== Bacillus subtilis ydjP, AB hydrolase superfamily protein YdjP ==

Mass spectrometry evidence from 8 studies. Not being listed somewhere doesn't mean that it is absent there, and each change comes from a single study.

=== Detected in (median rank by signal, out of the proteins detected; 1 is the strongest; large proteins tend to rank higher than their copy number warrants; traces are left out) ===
  spores and germinating cells  #680 of 1500 (1 study)
  cultured cells  #920 of 1600 (3 studies, 740 to 1100)
  spores  #920 of 1300 (1 study)
  pellicle biofilm  #1500 of 2500 (1 study)

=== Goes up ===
  75 g/L surfactin (10 min) vs untreated, in Bacillus subtilis strain 168 (KM0) cells grown in mineral salt medium: 3x (n=3)
  3% ethanol (60 min) vs untreated, in Bacillus subtilis PY79 wild-type cells: 4.5x (n=3)
  3% ethanol (60 min) vs untreated, in stressosome deletion strain, in Bacillus subtilis PY79 cells with clean deletion of rsbRA-rsbS and all other stressosome components: 3.3x (n=3)
  3% ethanol (60 min) vs untreated, in rsbRA/rsbS stop-codon strain, in Bacillus subtilis PY79 cells with stop codons in rsbRA and rsbS and deletion of other stressosome components: 3.5x (n=3)
  60 min at 54 °C vs before heat shock, wild type, in Bacillus subtilis cultures grown in LB medium at 37 °C: quantified only in WT 60 min (n=3)
  ymcA deletion vs wild type, before heat shock, in Bacillus subtilis cultures grown in LB medium at 37 °C: quantified only in ymcA 0 min (n=3)
  20 h vs 8 h of biofilm growth, in pellicle biofilm of Bacillus subtilis NCIB 3610: 2.9x (n=3)
  32 h vs 8 h of biofilm growth, in pellicle biofilm of Bacillus subtilis NCIB 3610: 4.6x (n=3)